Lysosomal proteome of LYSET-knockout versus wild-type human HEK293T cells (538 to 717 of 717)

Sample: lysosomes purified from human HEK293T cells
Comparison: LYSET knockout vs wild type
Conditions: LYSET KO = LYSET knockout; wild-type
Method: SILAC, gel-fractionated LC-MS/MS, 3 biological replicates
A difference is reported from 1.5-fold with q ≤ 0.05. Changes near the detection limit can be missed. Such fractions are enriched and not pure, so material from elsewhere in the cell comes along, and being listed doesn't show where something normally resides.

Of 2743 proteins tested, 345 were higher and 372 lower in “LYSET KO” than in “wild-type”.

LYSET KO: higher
LMAN2, Vesicular integral-membrane protein VIP36 [Q12907]  2.1×, 3/3 agree
NMD3, 60S ribosomal export protein NMD3 [Q96D46]  2.1×, 3/3 agree
PTPRF, Receptor-type tyrosine-protein phosphatase F [P10586]  2.1×, 3/3 agree
COPA, Coatomer subunit alpha [P53621]  2.1×, 3/3 agree
YIPF3, Protein YIPF3 [Q9GZM5]  2.1×, 3/3 agree
HSPA1A, Heat shock 70 kDa protein 1A [P0DMV8]  2.1×, 3/3 agree
SCRN1, Secernin-1 [Q12765]  2.1×, 3/3 agree
SLC26A11, Sodium-independent sulfate anion transporter [Q86WA9]  2.1×, 3/3 agree
SLC39A1, Zinc transporter ZIP1 [Q9NY26]  2×, 3/3 agree
VPS45, Vacuolar protein sorting-associated protein 45 [Q9NRW7]  2×, 3/3 agree
ACTB, Actin, cytoplasmic 1 [P60709]  2×, 3/3 agree
GLG1, Golgi apparatus protein 1 [Q92896]  2×, 3/3 agree
TPT1, Translationally-controlled tumor protein [P13693]  2×, 3/3 agree
TAOK1, Serine/threonine-protein kinase TAO1 [Q7L7X3]  1.9×, 3/3 agree
STXBP3, Syntaxin-binding protein 3 [O00186]  1.9×, 3/3 agree
IPO4, Importin-4 [Q8TEX9]  1.9×, 3/3 agree
CSNK2B, Casein kinase II subunit beta [P67870]  1.9×, 3/3 agree
YIPF6, Protein YIPF6 [Q96EC8]  1.9×, 3/3 agree
EHD1, EH domain-containing protein 1 [Q9H4M9]  1.9×, 3/3 agree
PSMC2, 26S proteasome regulatory subunit 7 [P35998]  1.9×, 3/3 agree
LAP3, Cytosol aminopeptidase [P28838]  1.9×, 3/3 agree
CFL1, Cofilin-1 [P23528]  1.9×, 3/3 agree
ATP6AP2, Renin receptor [O75787]  1.9×, 3/3 agree
PPAT, Amidophosphoribosyltransferase [Q06203]  1.9×, 3/3 agree
PCSK1N, ProSAAS [Q9UHG2]  1.9×, 3/3 agree
VPS28, Vacuolar protein sorting-associated protein 28 homolog [Q9UK41]  1.9×, 3/3 agree
COQ8A, Atypical kinase COQ8A, mitochondrial [Q8NI60]  1.9×, 3/3 agree
HSP90AB1, Heat shock protein HSP 90-beta [P08238]  1.8×, 3/3 agree
EHD4, EH domain-containing protein 4 [Q9H223]  1.8×, 3/3 agree
RANBP1, Ran-specific GTPase-activating protein [P43487]  1.8×, 3/3 agree
DAGLB, Diacylglycerol lipase-beta [Q8NCG7]  1.8×, 3/3 agree
RCN2, Reticulocalbin-2 [Q14257]  1.8×, 3/3 agree
OTUB1, Ubiquitin thioesterase OTUB1 [Q96FW1]  1.8×, 3/3 agree
CLNS1A, Methylosome subunit pICln [P54105]  1.8×, 3/3 agree
NCDN, Neurochondrin [Q9UBB6]  1.8×, 3/3 agree
SRM, Spermidine synthase [P19623]  1.8×, 3/3 agree
GSTP1, Glutathione S-transferase P [P09211]  1.7×, 3/3 agree
ECPAS, Proteasome adapter and scaffold protein ECM29 [Q5VYK3]  1.7×, 3/3 agree
HINT2, Adenosine 5'-monophosphoramidase HINT2 [Q9BX68]  1.7×, 3/3 agree
CDC123, Translation initiation factor eIF2 assembly protein [O75794]  1.7×, 3/3 agree
DFFA, DNA fragmentation factor subunit alpha [O00273]  1.7×, 3/3 agree
TTLL12, Tubulin--tyrosine ligase-like protein 12 [Q14166]  1.7×, 3/3 agree
PYCR2, Pyrroline-5-carboxylate reductase 2 [Q96C36]  1.7×, 3/3 agree
ACTA2, Actin, aortic smooth muscle [P62736]  1.7×, 3/3 agree
ARL15, ADP-ribosylation factor-like protein 15 [Q9NXU5]  1.7×, 3/3 agree
VTI1A, Vesicle transport through interaction with t-SNAREs homolog 1A [Q96AJ9]  1.7×, 3/3 agree
TGFBR1, TGF-beta receptor type-1 [P36897]  1.7×, 3/3 agree
PON2, Serum paraoxonase/arylesterase 2 [Q15165]  1.7×, 3/3 agree
TMEM14C, Transmembrane protein 14C [Q9P0S9]  1.6×, 3/3 agree
GNAI1, Guanine nucleotide-binding protein G(i) subunit alpha-1 [P63096]  1.6×, 3/3 agree
PGM1, Phosphoglucomutase-1 [P36871]  1.6×, 3/3 agree
TUBB4A, Tubulin beta-4A chain [P04350]  1.6×, 3/3 agree
LMBRD1, Lysosomal cobalamin transport escort protein LMBD1 [Q9NUN5]  1.6×, 3/3 agree
HSPH1, Heat shock protein 105 kDa [Q92598]  1.6×, 3/3 agree
STOM, Stomatin [P27105]  1.6×, 3/3 agree
ATP7B, Copper-transporting ATPase 2 [P35670]  1.6×, 3/3 agree
TPM3, Tropomyosin alpha-3 chain [P06753]  1.6×, 3/3 agree
TRIM32, E3 ubiquitin-protein ligase TRIM32 [Q13049]  1.6×, 3/3 agree
SNAP23, Synaptosomal-associated protein 23 [O00161]  1.6×, 3/3 agree
OPA1, Dynamin-like 120 kDa protein, mitochondrial [E5KLJ9]  1.6×, 3/3 agree
VAMP2, Vesicle-associated membrane protein 2 [P63027]  1.6×, 3/3 agree
CTDSP1, Carboxy-terminal domain RNA polymerase II polypeptide A small phosphatase 1 [Q9GZU7]  1.6×, 3/3 agree
LAMB1, Laminin subunit beta-1 [P07942]  1.6×, 3/3 agree
IDH1, Isocitrate dehydrogenase [NADP] cytoplasmic [O75874]  1.6×, 3/3 agree
CD47, Leukocyte surface antigen CD47 [Q08722]  1.6×, 3/3 agree
CPOX, Oxygen-dependent coproporphyrinogen-III oxidase, mitochondrial [P36551]  1.6×, 3/3 agree
OLA1, Obg-like ATPase 1 [Q9NTK5]  1.6×, 3/3 agree
APMAP, Adipocyte plasma membrane-associated protein [Q9HDC9]  1.6×, 3/3 agree
RAB5A, Ras-related protein Rab-5A [P20339]  1.6×, 3/3 agree
PRDX5, Peroxiredoxin-5, mitochondrial [P30044]  1.6×, 3/3 agree
GNAI3, Guanine nucleotide-binding protein G(i) subunit alpha-3 [P08754]  1.6×, 3/3 agree
ZC3HAV1, Zinc finger CCCH-type antiviral protein 1 [Q7Z2W4]  1.6×, 3/3 agree
VCL, Vinculin [P18206]  1.5×, 3/3 agree
VAMP3, Vesicle-associated membrane protein 3 [Q15836]  1.5×, 3/3 agree
GDI2, Rab GDP dissociation inhibitor beta [P50395]  1.5×, 3/3 agree
GOT1, Aspartate aminotransferase, cytoplasmic [P17174]  1.5×, 3/3 agree

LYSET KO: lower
RAB3GAP2, Rab3 GTPase-activating protein non-catalytic subunit [Q9H2M9]  1.9×, 3/3 agree
TMEM192, Transmembrane protein 192 [Q8IY95]  1.9×, 3/3 agree
PRMT1, Protein arginine N-methyltransferase 1 [Q99873]  1.9×, 3/3 agree
WASH6P, WAS protein family homolog 6 [Q9NQA3]  1.9×, 3/3 agree
TOP2A, DNA topoisomerase 2-alpha [P11388]  1.9×, 3/3 agree
LRRC59, Leucine-rich repeat-containing protein 59 [Q96AG4]  1.9×, 3/3 agree
ABCC10, ATP-binding cassette sub-family C member 10 [Q5T3U5]  1.9×, 3/3 agree
TSPAN3, Tetraspanin-3 [O60637]  1.9×, 3/3 agree
SLC38A7, Sodium-coupled neutral amino acid transporter 7 [Q9NVC3]  1.9×, 3/3 agree
RPL8, Large ribosomal subunit protein uL2 [P62917]  1.9×, 3/3 agree
DDX39A, ATP-dependent RNA helicase DDX39A [O00148]  1.9×, 3/3 agree
STX18, Syntaxin-18 [Q9P2W9]  1.9×, 3/3 agree
HDAC1, Histone deacetylase 1 [Q13547]  1.9×, 3/3 agree
HNRNPU, Heterogeneous nuclear ribonucleoprotein U [Q00839]  1.9×, 3/3 agree
EEF1D, Elongation factor 1-delta [P29692]  1.9×, 3/3 agree
AHNAK, Neuroblast differentiation-associated protein AHNAK [Q09666]  1.9×, 3/3 agree
SPCS2, Signal peptidase complex subunit 2 [Q15005]  1.9×, 3/3 agree
DDB1, DNA damage-binding protein 1 [Q16531]  1.9×, 3/3 agree
BCAP31, B-cell receptor-associated protein 31 [P51572]  1.9×, 3/3 agree
ENPP4, Bis(5'-adenosyl)-triphosphatase ENPP4 [Q9Y6X5]  1.9×, 3/3 agree
RPL10A, Large ribosomal subunit protein uL1 [P62906]  1.9×, 3/3 agree
MSH2, DNA mismatch repair protein Msh2 [P43246]  1.8×, 3/3 agree
ATP6V0A1, V-type proton ATPase 116 kDa subunit a 1 [Q93050]  1.8×, 3/3 agree
MYCBP2, E3 ubiquitin-protein ligase MYCBP2 [O75592]  1.8×, 3/3 agree
GTF3C3, General transcription factor 3C polypeptide 3 [Q9Y5Q9]  1.8×, 3/3 agree
P2RX4, P2X purinoceptor 4 [Q99571]  1.8×, 3/3 agree
RPL23A, Large ribosomal subunit protein uL23 [P62750]  1.8×, 3/3 agree
LUC7L3, Luc7-like protein 3 [O95232]  1.8×, 3/3 agree
SMPDL3B, Acid sphingomyelinase-like phosphodiesterase 3b [Q92485]  1.8×, 3/3 agree
TRIM28, Transcription intermediary factor 1-beta [Q13263]  1.8×, 3/3 agree
HNRNPA2B1, Heterogeneous nuclear ribonucleoproteins A2/B1 [P22626]  1.8×, 3/3 agree
RPL26, Large ribosomal subunit protein uL24 [P61254]  1.8×, 3/3 agree
HMGN1, Non-histone chromosomal protein HMG-14 [P05114]  1.8×, 3/3 agree
STK26, Serine/threonine-protein kinase 26 [Q9P289]  1.8×, 3/3 agree
MARCHF8, E3 ubiquitin-protein ligase MARCHF8 [Q5T0T0]  1.8×, 3/3 agree
NUP133, Nuclear pore complex protein Nup133 [Q8WUM0]  1.8×, 3/3 agree
ERO1B, ERO1-like protein beta [Q86YB8]  1.8×, 3/3 agree
SMARCA4, SWI/SNF-related matrix-associated actin-dependent regulator of chromatin subfamily A member 4 [P51532]  1.8×, 3/3 agree
VDAC3, Non-selective voltage-gated ion channel VDAC3 [Q9Y277]  1.8×, 3/3 agree
CLINT1, Clathrin interactor 1 [Q14677]  1.8×, 3/3 agree
RPLP0, Large ribosomal subunit protein uL10 [P05388]  1.8×, 3/3 agree
API5, Apoptosis inhibitor 5 [Q9BZZ5]  1.8×, 3/3 agree
COPS7B, COP9 signalosome complex subunit 7b [Q9H9Q2]  1.8×, 3/3 agree
KHSRP, Far upstream element-binding protein 2 [Q92945]  1.8×, 3/3 agree
CCDC47, PAT complex subunit CCDC47 [Q96A33]  1.8×, 3/3 agree
NCAPD2, Condensin complex subunit 1 [Q15021]  1.8×, 3/3 agree
CKAP5, Cytoskeleton-associated protein 5 [Q14008]  1.7×, 3/3 agree
PSMA2, Proteasome subunit alpha type-2 [P25787]  1.7×, 3/3 agree
SPTBN2, Spectrin beta chain, non-erythrocytic 2 [O15020]  1.7×, 3/3 agree
VAMP7, Vesicle-associated membrane protein 7 [P51809]  1.7×, 3/3 agree
SACM1L, Phosphatidylinositol-3-phosphatase SAC1 [Q9NTJ5]  1.7×, 3/3 agree
TMPO, Lamina-associated polypeptide 2, isoform alpha [P42166]  1.7×, 3/3 agree
TOP2B, DNA topoisomerase 2-beta [Q02880]  1.7×, 3/3 agree
VDAC2, Non-selective voltage-gated ion channel VDAC2 [P45880]  1.7×, 3/3 agree
KRTCAP2, Dolichyl-diphosphooligosaccharide--protein glycosyltransferase subunit KCP2 [Q8N6L1]  1.7×, 3/3 agree
BAZ2A, Bromodomain adjacent to zinc finger domain protein 2A [Q9UIF9]  1.7×, 3/3 agree
FYCO1, FYVE and coiled-coil domain-containing protein 1 [Q9BQS8]  1.7×, 3/3 agree
ILF3, Interleukin enhancer-binding factor 3 [Q12906]  1.7×, 3/3 agree
SRPRA, Signal recognition particle receptor subunit alpha [P08240]  1.7×, 3/3 agree
STX8, Syntaxin-8 [Q9UNK0]  1.7×, 3/3 agree
SPG21, Maspardin [Q9NZD8]  1.7×, 3/3 agree
MFSD8, Major facilitator superfamily domain-containing protein 8 [Q8NHS3]  1.7×, 3/3 agree
GSTK1, Glutathione S-transferase kappa 1 [Q9Y2Q3]  1.7×, 3/3 agree
VPS35, Vacuolar protein sorting-associated protein 35 [Q96QK1]  1.7×, 3/3 agree
GTF3C1, General transcription factor 3C polypeptide 1 [Q12789]  1.7×, 3/3 agree
TIMM23, Mitochondrial import inner membrane translocase subunit Tim23 [O14925]  1.7×, 3/3 agree
AP1G1, AP-1 complex subunit gamma-1 [O43747]  1.7×, 3/3 agree
RPL12, Large ribosomal subunit protein uL11 [P30050]  1.6×, 3/3 agree
HADHB, Trifunctional enzyme subunit beta, mitochondrial [P55084]  1.6×, 3/3 agree
VPS29, Vacuolar protein sorting-associated protein 29 [Q9UBQ0]  1.6×, 3/3 agree
IGF2BP1, Insulin-like growth factor 2 mRNA-binding protein 1 [Q9NZI8]  1.6×, 3/3 agree
IMMT, MICOS complex subunit MIC60 [Q16891]  1.6×, 3/3 agree
RPL4, Large ribosomal subunit protein uL4 [P36578]  1.6×, 3/3 agree
VPS13C, Intermembrane lipid transfer protein VPS13C [Q709C8]  1.6×, 3/3 agree
SLC11A2, Natural resistance-associated macrophage protein 2 [A0A2R8YD71]  1.6×, 3/3 agree
EEF1G, Elongation factor 1-gamma [P26641]  1.6×, 3/3 agree
RPL13, Large ribosomal subunit protein eL13 [P26373]  1.6×, 3/3 agree
LRSAM1, E3 ubiquitin-protein ligase LRSAM1 [Q6UWE0]  1.6×, 3/3 agree
RPL32, Large ribosomal subunit protein eL32 [P62910]  1.6×, 3/3 agree
SMC3, Structural maintenance of chromosomes protein 3 [Q9UQE7]  1.6×, 3/3 agree
EML4, Echinoderm microtubule-associated protein-like 4 [Q9HC35]  1.6×, 3/3 agree
NSF, Vesicle-fusing ATPase [P46459]  1.6×, 3/3 agree
TMEM104, Transmembrane protein 104 [Q8NE00]  1.6×, 3/3 agree
AP1B1, AP-1 complex subunit beta-1 [Q10567]  1.6×, 3/3 agree
KEAP1, Kelch-like ECH-associated protein 1 [Q14145]  1.6×, 3/3 agree
RPL18, Large ribosomal subunit protein eL18 [Q07020]  1.6×, 3/3 agree
NUP62, Nuclear pore glycoprotein p62 [P37198]  1.6×, 3/3 agree
PARP1, Poly [ADP-ribose] polymerase 1 [P09874]  1.5×, 3/3 agree
DPM1, Dolichol-phosphate mannosyltransferase subunit 1 [O60762]  1.5×, 3/3 agree
RBBP4, Histone-binding protein RBBP4 [Q09028]  1.5×, 3/3 agree
HNRNPA3, Heterogeneous nuclear ribonucleoprotein A3 [P51991]  1.5×, 3/3 agree
ATP6AP1, V-type proton ATPase subunit S1 [Q15904]  1.5×, 3/3 agree
ERLIN1, Erlin-1 [O75477]  1.5×, 3/3 agree
GAPDH, Glyceraldehyde-3-phosphate dehydrogenase [P04406]  1.5×, 3/3 agree
RUVBL2, RuvB-like 2 [Q9Y230]  1.5×, 3/3 agree
RFC1, Replication factor C subunit 1 [P35251]  1.5×, 3/3 agree
ATP13A2, Polyamine-transporting ATPase 13A2 [Q9NQ11]  1.5×, 3/3 agree
FLNA, Filamin-A [P21333]  1.5×, 3/3 agree
SEPTIN7, Septin-7 [Q16181]  1.5×, 3/3 agree
NCLN, BOS complex subunit NCLN [Q969V3]  1.5×, 3/3 agree
SLC12A9, Solute carrier family 12 member 9 [Q9BXP2]  1.5×, 3/3 agree
STRN, Striatin [O43815]  1.5×, 3/3 agree
RAP2B, Ras-related protein Rap-2b [P61225]  1.5×, 3/3 agree
RAB2A, Ras-related protein Rab-2A [P61019]  1.5×, 3/3 agree